**Rattus norvegicus Ndc80 – Kinetochore protein NDC80 [A0A0G2K254]**

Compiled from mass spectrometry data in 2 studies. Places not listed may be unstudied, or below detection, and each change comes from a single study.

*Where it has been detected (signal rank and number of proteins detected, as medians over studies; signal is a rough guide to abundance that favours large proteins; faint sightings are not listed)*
heart primordium  #1800 of 7200 (1 study)
primitive heart tube  #3000 of 7100 (1 study)
INS-1E cells  #5600 of 10000 (1 study)

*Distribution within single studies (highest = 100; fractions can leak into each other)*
fractions of INS-1E cells: cytoplasm 100, whole 35, nucleus 31, membranes 12

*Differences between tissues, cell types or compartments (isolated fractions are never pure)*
Rattus norvegicus INS-1E cells; cytoplasm vs total lysate: 2.2× higher (n=3)
Rattus norvegicus INS-1E cells; membrane fraction vs total lysate: 3.4× lower (n=3)